TLDC1 – TLD domain-containing protein 1 in Homo sapiens

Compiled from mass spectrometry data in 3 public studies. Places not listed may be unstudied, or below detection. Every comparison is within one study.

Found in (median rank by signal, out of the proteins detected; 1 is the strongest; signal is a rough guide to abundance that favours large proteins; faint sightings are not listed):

  HGEK-16 gingival keratinocytes (Homo sapiens with Aggregatibacter actinomycetemcomitans); rank 1300 of 3300 (1 study)
  HGEK-16 gingival keratinocytes; rank 1400 of 3100 (1 study)
  HGEK-16 gingival keratinocytes (Homo sapiens with Aggregatibacter aphrophilus with Aggregatibacter actinomycetemcomitans); rank 1500 of 3300 (1 study)
  HGEK-16 gingival keratinocytes (Homo sapiens with Aggregatibacter aphrophilus); rank 1500 of 3300 (1 study)
  OKF6/TERT1 cells; rank 2000 of 4100 (1 study)
  NALM-6 cells; rank 4300 of 8100 (1 study)